Title: PE O-18:2_22:1

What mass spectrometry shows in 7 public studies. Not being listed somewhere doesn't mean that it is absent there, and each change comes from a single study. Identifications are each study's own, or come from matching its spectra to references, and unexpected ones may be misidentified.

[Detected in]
* PANC-1 cells (Homo sapiens): 2 studies
* HEK293 cells (Homo sapiens): 1 study
* A549 cells (Homo sapiens): 1 study
* A549 cells (Homo sapiens with Rickettsia parkeri): 1 study
* MIA PaCa-2 cells (Homo sapiens): 1 study
* brain (Mesocricetus auratus): 1 study
* brain (Mus musculus): 1 study
* brown adipose tissue (Mus musculus): 1 study
* eye (Mus musculus): 1 study
* hippocampus (Rattus norvegicus): 1 study

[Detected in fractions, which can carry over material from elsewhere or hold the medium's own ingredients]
* skeletal muscle, mitochondria (Mus musculus): 1 study

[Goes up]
* human Panc1 pancreatic ductal adenocarcinoma cells | gemcitabine-resistant vs control | 1.9× (n=3)